GRAM domain-containing protein (C18B2.4), Caenorhabditis elegans

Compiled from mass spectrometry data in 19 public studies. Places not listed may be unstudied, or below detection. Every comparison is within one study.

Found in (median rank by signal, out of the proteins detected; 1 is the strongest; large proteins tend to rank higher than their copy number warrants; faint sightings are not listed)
whole body: rank 1300 of 5100 (4 studies, 1200 to 1800)
young adult: rank 1800 of 5200 (2 studies, 1500 to 2100)
whole organism: rank 1700 of 3800 (5 studies, 1200 to 2900)
whole animal: rank 2100 of 5000 (3 studies, 1900 to 3100)
intestine: rank 1500 of 2200 (1 study)

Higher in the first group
whole L1 larvae of Caenorhabditis elegans (wild type N2); UV-B (60 mJ/cm2, 6 h) vs mock treatment: 2.4-fold (n=5)
whole L1 larvae of Caenorhabditis elegans lin-52(n771) mutants; UV-B (60 mJ/cm2, 6 h) vs mock treatment: 2.4-fold (n=5)
insoluble protein aggregates from Caenorhabditis elegans; day 6 vs day 0, wild type: 7.7-fold (n=3)
soluble fraction of lysate from non-synchronized hsp-17 deletion Caenorhabditis elegans heated at 37 °C; added Sip1 vs no added chaperone: 1.8-fold (n=4)

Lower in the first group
whole adult Caenorhabditis elegans worms fed E. coli HT115; ncl-1 RNAi vs control RNAi at adult day 2: 1.5-fold (n=5)

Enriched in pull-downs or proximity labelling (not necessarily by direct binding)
TurboID proximity-labelling pull-downs from adult Caenorhabditis elegans; TurboID::PRG-1 pull-down vs TurboID::PIE-1 3'UTR control: 3.1-fold (n=3)

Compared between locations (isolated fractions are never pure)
Caenorhabditis elegans; gonad vs intestine, single-worm tissue: 2-fold lower (n=6)